Mus musculus Olfm2 (Noelin-2)

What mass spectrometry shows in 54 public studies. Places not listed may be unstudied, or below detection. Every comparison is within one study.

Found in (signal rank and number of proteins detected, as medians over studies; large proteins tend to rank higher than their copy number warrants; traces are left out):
  blood myeloid cells: #2300 of 6000 (1 study)
  spinal cord stem cell cultures: #2700 of 7700 (1 study)
  prefrontal cortex: #2400 of 5600 (4 studies, 2000 to 3100)
  neural stem cells: #2100 of 4000 (1 study)
  cerebral cortex: #2800 of 6600 (9 studies, middle half 2500 to 2900)
  striatum: #3300 of 7200 (4 studies, 3100 to 4000)
  cortical neurons: #3700 of 8600 (1 study)
  brain: #3400 of 6700 (19 studies, middle half 2900 to 3800)
  thalamus: #4000 of 8800 (1 study)
  cortex: #4000 of 6700 (1 study)
  hippocampal neurons: #4400 of 8000 (1 study)
  primary neurons: #4800 of 9200 (1 study)
  hippocampus: #4500 of 7300 (7 studies, 2800 to 4800)
  embryonic fibroblasts: #5300 of 8800 (1 study)
  kidney: #6300 of 11000 (1 study)
  liver: #6800 of 11000 (1 study)

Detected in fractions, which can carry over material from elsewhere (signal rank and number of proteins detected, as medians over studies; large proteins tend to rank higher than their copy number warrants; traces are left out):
  cerebral cortex, synaptic fraction: #380 of 1700 (1 study)
  astrocytes, culture medium: #760 of 3400 (1 study)

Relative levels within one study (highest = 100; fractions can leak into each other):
  cerebral cortex 100, hippocampus 60
  brain 100, kidney 31, liver 24
  frontal cortex 100, striatum 68, tectum 66, hippocampus 49, down to cerebellum 20

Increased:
  pexidartinib (PLX3397) microglia depletion vs untreated control [cerebrospinal fluid of 3-month-old C57BL/6J mice]: 1.6-fold (n=9)

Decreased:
  spared nerve injury vs sham, 10 days after surgery [L3-5 dorsal root ganglia of 4-week-old male mice]: 1.6-fold (n=6)

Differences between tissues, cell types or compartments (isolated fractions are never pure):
  cerebellum vs frontal cortex [Mus musculus]: 4.7-fold lower (n=8)
  dorsal spinal cord vs dorsal root ganglia [Mus musculus]: quantified only in Spinal cord (n=6)
  kidney vs brain [Mus musculus]: 3.3-fold lower (n=2)
  liver vs brain [Mus musculus]: 4.1-fold lower (n=2)